## LOC100049798 (Ig-like domain-containing protein), Equus caballus [A0A3Q2I6K2]

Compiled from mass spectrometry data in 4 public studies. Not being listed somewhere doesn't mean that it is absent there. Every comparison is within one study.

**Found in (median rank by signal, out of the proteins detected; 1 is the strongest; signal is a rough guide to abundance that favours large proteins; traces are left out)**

• common digital extensor tendon [no. 590 of 3800 (1 study)]
• superficial digital flexor tendon [no. 730 of 4600 (1 study)]
• deep digital flexor tendon [no. 720 of 3900 (1 study)]
• articular cartilage [no. 1100 of 3000 (1 study)]
• myofibroblasts [no. 1600 of 3200 (1 study)]

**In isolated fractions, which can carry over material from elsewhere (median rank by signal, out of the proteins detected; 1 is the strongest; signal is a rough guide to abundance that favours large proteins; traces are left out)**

• blood plasma, depleted of abundant proteins [no. 200 of 930 (1 study)]